# argG, Argininosuccinate synthase, Azotobacter vinelandii [[gene=argG]]

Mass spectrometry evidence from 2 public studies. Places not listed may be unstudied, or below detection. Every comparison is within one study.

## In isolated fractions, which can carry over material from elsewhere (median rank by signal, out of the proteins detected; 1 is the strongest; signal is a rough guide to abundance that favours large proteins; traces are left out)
cultured cells, outer membrane  rank 130 of 430 (1 study)
cultured cells, cytoplasm  rank 180 of 750 (1 study)
cultured cells, partially purified extract  rank 280 of 1300 (1 study)